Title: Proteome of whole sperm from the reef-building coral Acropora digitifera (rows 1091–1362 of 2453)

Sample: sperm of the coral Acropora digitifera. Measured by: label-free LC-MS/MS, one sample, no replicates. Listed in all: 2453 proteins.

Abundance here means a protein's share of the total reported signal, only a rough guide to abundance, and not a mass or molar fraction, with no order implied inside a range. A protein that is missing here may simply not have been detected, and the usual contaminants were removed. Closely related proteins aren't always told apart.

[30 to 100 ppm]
toll-interacting protein B-like isoform X1 (XP_015747732.1); toll-interacting protein B-like isoform X2 (XP_015747733.1); toll-interacting protein-like isoform X3 (XP_015747734.1); WD repeat-containing protein 63-like (XP_015747848.1); tyrosine--tRNA ligase, cytoplasmic-like (XP_015748609.1); transgelin-3-like (XP_015748640.1); ankyrin-1-like (XP_015748975.1); TBC1 domain family member 23-like (XP_015749725.1); LOW QUALITY PROTEIN: serine/threonine-protein kinase Sgk1-like (XP_015749734.1); GTP-binding protein SAR1-like, partial (XP_015750190.1); outer dense fiber protein 2-like (XP_015750270.1); LOW QUALITY PROTEIN: importin-9-like (XP_015751073.1); protein ELYS-like (XP_015751871.1); LOW QUALITY PROTEIN: delta-1-pyrroline-5-carboxylate dehydrogenase, mitochondrial-like (XP_015752311.1); LOW QUALITY PROTEIN: dynamin-like 120 kDa protein, mitochondrial (XP_015752316.1); coiled-coil domain-containing protein 83-like (XP_015752483.1); ATP-dependent Clp protease proteolytic subunit-like isoform X1 (XP_015752697.1); ATP-dependent Clp protease proteolytic subunit-like isoform X2 (XP_015752698.1); ATP-dependent Clp protease proteolytic subunit, mitochondrial-like isoform X3 (XP_015752699.1); MORN repeat-containing protein 3-like (XP_015752760.1); protein flightless-1 homolog (XP_015752858.1).
cAMP-dependent protein kinase type I-alpha regulatory subunit-like isoform X1 (XP_015752966.1); tetratricopeptide repeat protein 16-like (XP_015753136.1); quinone oxidoreductase 1-like (XP_015753239.1); actin, cytoplasmic (XP_015753791.1); 5'-nucleotidase domain-containing protein 2-like (XP_015753932.1); acyl-protein thioesterase 1-like (XP_015754330.1); calcium-transporting ATPase sarcoplasmic/endoplasmic reticulum type-like (XP_015754893.1); ubiquitin carboxyl-terminal hydrolase 14-like (XP_015754897.1); elongation factor 1-alpha isoform X1 (XP_015755078.1); elongation factor 1-alpha isoform X1 (XP_015755079.1); elongation factor 1-alpha isoform X2 (XP_015755080.1); GTP-binding protein SAR1-like (XP_015755552.1); ubiquinone biosynthesis O-methyltransferase, mitochondrial-like (XP_015756156.1); LOW QUALITY PROTEIN: peptidyl-prolyl cis-trans isomerase H-like (XP_015756171.1); protein D3-like, partial (XP_015756841.1); ATP-dependent 6-phosphofructokinase, muscle type-like (XP_015757464.1); atlastin-1-like, partial (XP_015758335.1); mitochondrial import inner membrane translocase subunit Tim9-like (XP_015758371.1); slit homolog 1 protein-like isoform X2 (XP_015758422.1); mitochondrial coenzyme A transporter SLC25A42-like (XP_015758439.1); cation channel sperm-associated protein subunit beta-like (XP_015758500.1).
vicilin-like seed storage protein At2g18540 (XP_015758510.1); ras-related protein RGP2-like (XP_015759121.1); fibrillin-2-like (XP_015760584.1); LOW QUALITY PROTEIN: guanidinobutyrase-like (XP_015761343.1); protein fantom-like (XP_015761473.1); epimerase family protein SDR39U1-like (XP_015761518.1); uncharacterized protein LOC107340968 (XP_015761848.1); ras-like protein RAS2 (XP_015762605.1); alpha-methylacyl-CoA racemase-like, partial (XP_015763353.1); exocyst complex component 7-like (XP_015763420.1); osmotic avoidance abnormal protein 3-like (XP_015763790.1); vacuolar protein sorting-associated protein VTA1 homolog isoform X1 (XP_015765866.1); vacuolar protein sorting-associated protein VTA1 homolog isoform X2 (XP_015765873.1); regucalcin-like (XP_015766029.1); universal stress protein in QAH/OAS sulfhydrylase 3'region-like (XP_015766111.1); bolA-like protein 3 (XP_015766970.1); uncharacterized protein LOC107346341 (XP_015767620.1); centrosomal protein of 57 kDa-like (XP_015767660.1); 2-methoxy-6-polyprenyl-1,4-benzoquinol methylase, mitochondrial-like isoform X1 (XP_015769222.1); 3-mercaptopyruvate sulfurtransferase-like (XP_015769264.1); uncharacterized protein LOC107347878 (XP_015769343.1).
uncharacterized aarF domain-containing protein kinase 5-like (XP_015769662.1); glucosamine-6-phosphate isomerase 2-like isoform X1 (XP_015770258.1); glucosamine-6-phosphate isomerase 2-like isoform X2 (XP_015770259.1); ubiquitin-conjugating enzyme E2 K-like (XP_015770293.1); uncharacterized protein LOC107348949 isoform X1 (XP_015770527.1); uncharacterized protein LOC107348949 isoform X2 (XP_015770528.1); uncharacterized protein LOC107348949 isoform X2 (XP_015770529.1); uncharacterized protein LOC107348949 isoform X3 (XP_015770530.1); hormonally up-regulated neu tumor-associated kinase-like (XP_015770634.1); dynamin-1-like (XP_015770913.1); heat shock protein 75 kDa, mitochondrial-like isoform X1 (XP_015771040.1); heat shock protein 75 kDa, mitochondrial-like isoform X2 (XP_015771041.1); LOW QUALITY PROTEIN: 26S proteasome non-ATPase regulatory subunit 6-like (XP_015771969.1); carbamoyl-phosphate synthase [ammonia], mitochondrial-like (XP_015772143.1); LOW QUALITY PROTEIN: homogentisate 1,2-dioxygenase-like (XP_015772216.1); uncharacterized protein LOC107350951 (XP_015772703.1); uncharacterized protein C9orf135-like (XP_015772743.1); uncharacterized protein LOC107351110 (XP_015772857.1); FGFR1 oncogene partner-like (XP_015773183.1); LOW QUALITY PROTEIN: HEAT repeat-containing protein 4-like (XP_015773487.1); serine beta-lactamase-like protein LACTB, mitochondrial isoform X1 (XP_015773589.1).
serine/threonine-protein phosphatase PGAM5, mitochondrial-like isoform X1 (XP_015773627.1); serine/threonine-protein phosphatase PGAM5, mitochondrial-like isoform X2 (XP_015773689.1); serine/threonine-protein phosphatase PGAM5, mitochondrial-like isoform X3 (XP_015773750.1); zinc transporter 1-like (XP_015774608.1); aminoacylase-1-like, partial (XP_015775121.1); glutaredoxin-3-like (XP_015775271.1); FAS-associated factor 2-like (XP_015775505.1); exportin-2-like (XP_015775784.1); exocyst complex component 5-like (XP_015776184.1); presequence translocated-associated motor subunit pam17, mitochondrial-like (XP_015777476.1); lysophosphatidylcholine acyltransferase 2B-like (XP_015777859.1); uncharacterized protein C8orf74-like (XP_015778317.1); LOW QUALITY PROTEIN: cytoplasmic dynein 2 heavy chain 1-like (XP_015778527.1); nuclear pore complex protein Nup98-Nup96-like, partial (XP_015778613.1); disintegrin and metalloproteinase domain-containing protein 10-like (XP_015778638.1); serine/threonine-protein phosphatase 6 regulatory subunit 3-like isoform X1 (XP_015779528.1); serine/threonine-protein phosphatase 6 regulatory subunit 3-like isoform X3 (XP_015779541.1); serine/threonine-protein phosphatase 6 regulatory subunit 3-like isoform X4 (XP_015779548.1); ran GTPase-activating protein 1-like isoform X1 (XP_015779681.1); phosphoenolpyruvate carboxykinase (XP_015779862.1); NAD(P)H-hydrate epimerase-like (XP_015779900.1).
glutathione S-transferase Mu 3-like (XP_015780030.1); uncharacterized oxidoreductase C663.09c-like (XP_015780137.1); copine-3-like (XP_015780152.1); cysteine dioxygenase type 1-like (XP_015780305.1); Bardet-Biedl syndrome 4 protein-like (XP_015780789.1).

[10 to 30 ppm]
uncharacterized protein LOC107326998 (XP_015747228.1); actin-binding protein IPP-like, partial (XP_015747301.1); uncharacterized protein LOC107327242 (XP_015747479.1); uncharacterized protein LOC107327495 (XP_015747723.1); nucleoporin seh1-like (XP_015747920.1); phosphofurin acidic cluster sorting protein 2-like (XP_015747953.1); uncharacterized protein LOC107328522 (XP_015748730.1); WASH complex subunit 7-like isoform X1 (XP_015749024.1); WASH complex subunit 7-like isoform X2 (XP_015749025.1); calpain-5-like (XP_015749385.1); LRP2-binding protein-like (XP_015750533.1); F-box/LRR-repeat protein 13-like (XP_015751097.1); 2-oxoisovalerate dehydrogenase subunit alpha, mitochondrial-like (XP_015751215.1); dehydrogenase/reductase SDR family member 1-like (XP_015751237.1); COP9 signalosome complex subunit 2 (XP_015751266.1); COP9 signalosome complex subunit 2 (XP_015751267.1); ubiquinone biosynthesis protein COQ9-B, mitochondrial-like (XP_015751678.1); Sjoegren syndrome nuclear autoantigen 1 homolog (XP_015751737.1); SH3 domain-binding glutamic acid-rich-like protein 3 (XP_015752468.1); sorting nexin-3-like (XP_015752484.1); nuclear pore complex protein Nup50-like (XP_015752517.1); annexin A7-like (XP_015752525.1); tropomyosin-2-like (XP_015752661.1); centrosomal protein of 128 kDa-like (XP_015752730.1).
intraflagellar transport protein 140 homolog (XP_015752856.1); V-type proton ATPase 116 kDa subunit a isoform 1-like (XP_015752902.1); casein kinase II subunit beta-like, partial (XP_015753147.1); sideroflexin-1-like isoform X1 (XP_015753481.1); sideroflexin-1-like isoform X1 (XP_015753482.1); sideroflexin-1-like isoform X2 (XP_015753483.1); MORN repeat-containing protein 1-like (XP_015754189.1); ras-related protein Rab-23-like (XP_015754374.1); uncharacterized protein LOC107334076 (XP_015754457.1); nuclear pore complex protein Nup214-like (XP_015754505.1); cartilage oligomeric matrix protein-like (XP_015754770.1); intraflagellar transport protein 52 homolog (XP_015754957.1); uncharacterized protein LOC107334706 isoform X1 (XP_015755160.1); uncharacterized protein LOC107334706 isoform X2 (XP_015755161.1); nuclear pore complex protein Nup214-like (XP_015755286.1); LOW QUALITY PROTEIN: mitochondrial chaperone BCS1-like (XP_015755534.1); 4-hydroxyphenylpyruvate dioxygenase-like (XP_015755808.1); protein CutA homolog (XP_015756300.1); uncharacterized protein C17orf105 homolog (XP_015756690.1); uncharacterized protein LOC107337006 (XP_015757599.1); poly(U)-specific endoribonuclease-B-like (XP_015757772.1); IST1 homolog (XP_015757965.1); 97 kDa heat shock protein-like (XP_015758027.1); 97 kDa heat shock protein-like (XP_015758028.1).
putative 2'-deoxynucleoside 5'-phosphate N-hydrolase 1 (XP_015758094.1); B9 domain-containing protein 2-like (XP_015758264.1); putative aminopeptidase W07G4.4 (XP_015758570.1); uncharacterized protein LOC107337859 (XP_015758581.1); cullin-3-like (XP_015758656.1); uncharacterized protein LOC107337932 (XP_015758664.1); ras-related protein Rab-1A (XP_015758910.1); LETM1 domain-containing protein LETM2, mitochondrial-like (XP_015759105.1); syntaxin-binding protein 5-like (XP_015759127.1); glucose-6-phosphate 1-dehydrogenase-like (XP_015759374.1); LOW QUALITY PROTEIN: protein FAM228B-like (XP_015759985.1); X-linked retinitis pigmentosa GTPase regulator-like isoform X1 (XP_015760030.1); transmembrane protein 232-like (XP_015760173.1); nephrocystin-1-like (XP_015760411.1); uncharacterized protein LOC107339777 (XP_015760580.1); phosphonoacetaldehyde hydrolase-like (XP_015760707.1); pyrroline-5-carboxylate reductase 1, mitochondrial-like (XP_015760776.1); solute carrier family 25 member 43-like (XP_015761031.1); uncharacterized protein C5orf49 homolog isoform X2 (XP_015761245.1); haloacid dehalogenase-like hydrolase domain-containing protein 2 (XP_015761364.1); serine/threonine-protein kinase MAK-like (XP_015761692.1); oxysterol-binding protein 1-like isoform X1 (XP_015762433.1); oxysterol-binding protein 1-like isoform X2 (XP_015762434.1); serine/threonine-protein kinase 33-like (XP_015762588.1).
uncharacterized protein DDB_G0290685-like isoform X1 (XP_015762737.1); transcription factor SPT20 homolog isoform X3 (XP_015762739.1); NADH dehydrogenase [ubiquinone] 1 alpha subcomplex assembly factor 5-like, partial (XP_015762796.1); uncharacterized protein LOC107342581 (XP_015763567.1); tetratricopeptide repeat protein 8-like (XP_015763579.1); mitochondrial folate transporter/carrier-like (XP_015763728.1); thioredoxin reductase 3-like isoform X1 (XP_015763830.1); LOW QUALITY PROTEIN: glutamine--fructose-6-phosphate aminotransferase [isomerizing] 1-like (XP_015763832.1); thioredoxin reductase 3-like isoform X2 (XP_015763837.1); putative glucose-6-phosphate 1-epimerase (XP_015763956.1); putative glucose-6-phosphate 1-epimerase (XP_015763957.1); putative glucose-6-phosphate 1-epimerase (XP_015763959.1); microsomal glutathione S-transferase 3-like (XP_015764215.1); GRIP and coiled-coil domain-containing protein 2-like (XP_015764423.1); anoctamin-5-like isoform X1 (XP_015764505.1); anoctamin-5-like isoform X2 (XP_015764506.1); anoctamin-5-like isoform X3 (XP_015764507.1); erlin-2-B-like (XP_015764538.1); uncharacterized protein LOC107343726 (XP_015764795.1); LOW QUALITY PROTEIN: dynein heavy chain 3, axonemal-like (XP_015764925.1); charged multivesicular body protein 4b-like (XP_015764944.1); ADP-ribose pyrophosphatase, mitochondrial-like isoform X1 (XP_015765138.1); ADP-ribose pyrophosphatase, mitochondrial-like isoform X2 (XP_015765203.1); uncharacterized protein LOC107344141 (XP_015765241.1).
alcohol dehydrogenase class-3-like (XP_015765397.1); 26S proteasome non-ATPase regulatory subunit 5-like (XP_015765825.1); band 7 protein AGAP004871-like (XP_015766061.1); uncharacterized protein LOC107345044 (XP_015766214.1); uncharacterized protein LOC107345248 (XP_015766436.1); LOW QUALITY PROTEIN: 5-oxoprolinase-like (XP_015766879.1); trichohyalin-like (XP_015767942.1); WD repeat-containing protein 63-like (XP_015768098.1); epoxide hydrolase 1-like (XP_015768333.1); uncharacterized protein LOC107347181 (XP_015768547.1); DNA damage-binding protein 1-like (XP_015768553.1); centrosomal protein POC5-like (XP_015768621.1); phosphatidylinositol-binding clathrin assembly protein-like (XP_015769490.1); nucleoporin Nup43-like (XP_015769524.1); uncharacterized protein KIAA1109-like (XP_015769719.1); dihydroorotate dehydrogenase (quinone), mitochondrial-like (XP_015769913.1); caltractin isoform X1 (XP_015770629.1); caltractin isoform X2 (XP_015770636.1); transmembrane protein 209-like isoform X1 (XP_015771421.1); transmembrane protein 209-like isoform X2 (XP_015771422.1); uncharacterized protein LOC107349849, partial (XP_015771526.1); coiled-coil domain-containing protein 37-like (XP_015771626.1); probable cytosolic oligopeptidase A (XP_015771749.1); LOW QUALITY PROTEIN: protein FAM161A-like (XP_015771795.1).
lactation elevated protein 1-like (XP_015772185.1); phosphoserine aminotransferase-like isoform X1 (XP_015772646.1); trichohyalin-like (XP_015772856.1); protein NATD1-like (XP_015773021.1); deleted in lung and esophageal cancer protein 1-like (XP_015773213.1); calpain-5-like (XP_015773861.1); leucine-rich repeat-containing protein 72-like (XP_015774253.1); uncharacterized protein LOC107352558 (XP_015774368.1); centromere protein F-like (XP_015774619.1); NEDD8-activating enzyme E1 catalytic subunit-like isoform X1 (XP_015774802.1); NEDD8-activating enzyme E1 catalytic subunit-like isoform X2 (XP_015774803.1); uncharacterized protein LOC107353121 (XP_015774927.1); coiled-coil domain-containing protein 166-like (XP_015775060.1); heterogeneous nuclear ribonucleoproteins A1 homolog (XP_015775086.1); trichohyalin-like isoform X1 (XP_015775802.1); calponin homology domain-containing protein DDB_G0272472-like isoform X2 (XP_015775803.1); uncharacterized protein LOC107354046 isoform X1 (XP_015775930.1); uncharacterized protein LOC107354046 isoform X2 (XP_015775931.1); O(6)-methylguanine-induced apoptosis 2-like (XP_015776076.1); monoglyceride lipase-like isoform X1 (XP_015776315.1); monoglyceride lipase-like isoform X2 (XP_015776316.1); membrane-associated progesterone receptor component 2-like (XP_015776427.1); glycine-rich RNA-binding protein 10-like (XP_015776432.1); atlastin-1-like (XP_015776547.1).
glycogen phosphorylase-like (XP_015776569.1); ras-related protein Rab-4B (XP_015776570.1); guanine nucleotide-binding protein G(o) subunit alpha-like (XP_015777008.1); F-actin-capping protein subunit alpha-2-like isoform X1 (XP_015777345.1); F-actin-capping protein subunit alpha-2-like isoform X2 (XP_015777346.1); delta-1-pyrroline-5-carboxylate synthase-like (XP_015777634.1); coiled-coil domain-containing protein 58-like (XP_015777645.1); inositol polyphosphate 5-phosphatase OCRL-1-like (XP_015777933.1); B9 domain-containing protein 1-like, partial (XP_015778218.1); protein-glutamate O-methyltransferase-like (XP_015778777.1); UPF0686 protein C11orf1 homolog (XP_015779158.1); UPF0686 protein C11orf1 homolog (XP_015779161.1); oral-facial-digital syndrome 1 protein-like isoform X1 (XP_015779212.1); oral-facial-digital syndrome 1 protein-like isoform X2 (XP_015779213.1); oral-facial-digital syndrome 1 protein-like isoform X3 (XP_015779214.1); cilia- and flagella-associated protein 46-like (XP_015779387.1); T-complex protein 1 subunit epsilon-like (XP_015779505.1); mitochondrial import inner membrane translocase subunit Tim10-B-like (XP_015779731.1).